**Nervonic acid**

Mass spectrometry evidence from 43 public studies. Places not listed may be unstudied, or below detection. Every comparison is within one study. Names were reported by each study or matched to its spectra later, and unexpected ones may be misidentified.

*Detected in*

* blood plasma (Homo sapiens); 8 studies
* blood serum (Homo sapiens); 7 studies
* cecal contents (Mus musculus); 3 studies
* blood (Homo sapiens); 2 studies
* feces (Homo sapiens); 2 studies
* basal ganglia (Mus musculus); 2 studies
* cerebellum (Mus musculus); 2 studies
* cerebral cortex (Mus musculus); 2 studies
* hippocampus (Mus musculus); 2 studies
* hypothalamus (Mus musculus); 2 studies
* medulla (Mus musculus); 2 studies
* midbrain (Mus musculus); 2 studies
* olfactory bulb (Mus musculus); 2 studies
* pons (Mus musculus); 2 studies
* thalamus (Mus musculus); 2 studies
* follicular fluid (Bos taurus); 1 study
* keratinocytes (Homo sapiens); 1 study
* melanoma cells (Homo sapiens); 1 study
* sputum (Homo sapiens); 1 study
* pancreatic cyst fluid (Homo sapiens); 1 study
* fibroblasts (Homo sapiens); 1 study
* muscle (Homo sapiens); 1 study
* liver (Homo sapiens); 1 study
* thyroid (Homo sapiens); 1 study
* amniotic fluid (Homo sapiens); 1 study
* colorectal tumor (Homo sapiens); 1 study
* leaf (Lactuca sativa); 1 study
* juvenile whole animal (Metacarcinus magister); 1 study
* RAW264.7 cells (Mus musculus); 1 study
* peritoneal macrophages (Mus musculus); 1 study
* bone marrow-derived macrophages (Mus musculus); 1 study
* glioblastoma neurospheres (Mus musculus); 1 study
* placenta (Mus musculus); 1 study
* cecal contents (Mus musculus with Clostridioides difficile); 1 study
* small intestine contents (Mus musculus); 1 study
* Fh1fl/fl cells (Mus musculus); 1 study
* Fh1-/- cells (Mus musculus); 1 study
* blood serum (Mus musculus); 1 study
* blood serum (Mus musculus with Toxoplasma gondii); 1 study
* cecal contents (Mus musculus with Tritrichomonas musculis); 1 study
* MC38 tumor (Mus musculus); 1 study
* amniotic fluid (Rattus norvegicus); 1 study
* blood plasma (Tamiasciurus hudsonicus); 1 study

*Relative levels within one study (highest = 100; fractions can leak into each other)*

* Mus musculus: pons 100, thalamus 86, midbrain 79, medulla 71, down to hippocampus 26

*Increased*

* immediately after race walk vs before race walk [serum of male student race-walking athletes]: 1.6× (n=19)
* 30 h after C. difficile challenge vs before challenge [cecal content of cefoperazone-treated adult C57BL/6 mice]: 1.5× (n=7)
* ulcerative colitis vs non-IBD controls [human stool samples]: 1.6× (n=56)
* Hürthle cell tumor vs normal thyroid [oncocytic (Hürthle cell) thyroid tumor tissue from people vs normal thyroid tissue from people]: 2.9× (n=18)

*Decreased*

* 270 min into clamp vs baseline, in controls [EDTA blood samples from adolescents]: 1.8× (n=6)
* 270 min into clamp vs baseline, in PCOS [EDTA blood samples from adolescents]: 2.1× (n=18)
* type 2 diabetes mellitus vs healthy control [serum of adults]: 1.7× (n=100)
* mutant IDH1 (NPAI) vs NPA [neurosphere cultures of primary glioblastoma cells from mice]: 2.4× (n=4)

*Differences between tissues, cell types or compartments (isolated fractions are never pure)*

* bone marrow-derived macrophages vs resident peritoneal macrophages [Mus musculus]: 4.6× higher (n=6)